## Cysteine and glycine rich protein 2 (CSRP2), Chlorocebus sabaeus [A0A0D9QVH9]

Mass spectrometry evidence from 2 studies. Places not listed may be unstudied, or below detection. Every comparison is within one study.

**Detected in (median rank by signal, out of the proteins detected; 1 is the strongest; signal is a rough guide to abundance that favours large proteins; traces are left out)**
- COS-7 cells | no. 3100 of 7900 (1 study)
- Vero E6 cells (Chlorocebus sabaeus with Severe acute respiratory syndrome coronavirus 2) | no. 3200 of 6100 (1 study)
- Vero E6 cells | no. 3500 of 6100 (1 study)